## Proliferation-associated protein 2G4 (PA2G4) in Callithrix jacchus

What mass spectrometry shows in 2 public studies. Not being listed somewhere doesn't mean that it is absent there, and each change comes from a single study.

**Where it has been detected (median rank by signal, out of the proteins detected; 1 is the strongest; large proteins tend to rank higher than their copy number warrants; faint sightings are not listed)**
- testicular peritubular cells [#400 of 2200 (1 study)]
- testis [#1100 of 2500 (1 study)]

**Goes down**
- immortalized marmoset testicular peritubular cells (iMKTPC) in culture; bleomycin (25 µg/ml, 24 h, analysed after 10 days) vs DMSO vehicle: 1.7x (n=4)